Title: Drosophila melanogaster CG3523 (3-hydroxyacyl-[acyl-carrier-protein] dehydratase)

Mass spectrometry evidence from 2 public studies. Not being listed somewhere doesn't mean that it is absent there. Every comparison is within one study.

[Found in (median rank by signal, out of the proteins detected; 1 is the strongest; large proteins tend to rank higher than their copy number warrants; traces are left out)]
• female reproductive tract; no. 68 of 1700 (1 study)
• male accessory gland; no. 350 of 1500 (1 study)

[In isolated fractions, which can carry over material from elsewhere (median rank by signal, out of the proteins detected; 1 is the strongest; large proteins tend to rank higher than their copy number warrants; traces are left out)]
• S2 cells, lipid droplets; no. 220 of 4100 (1 study)